Title: CE 30:5

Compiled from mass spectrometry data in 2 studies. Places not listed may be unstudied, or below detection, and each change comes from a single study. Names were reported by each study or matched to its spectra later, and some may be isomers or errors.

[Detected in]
• superior frontal grey matter (Homo sapiens)  1 study
• superior frontal white matter (Homo sapiens)  1 study
• superior parietal grey matter (Homo sapiens)  1 study
• superior parietal white matter (Homo sapiens)  1 study
• testis (Mus musculus)  1 study

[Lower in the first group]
• testis of 8-10 week old male C57BL/6J mice | Fads2 knockout vs wild type | 150-fold (n=3)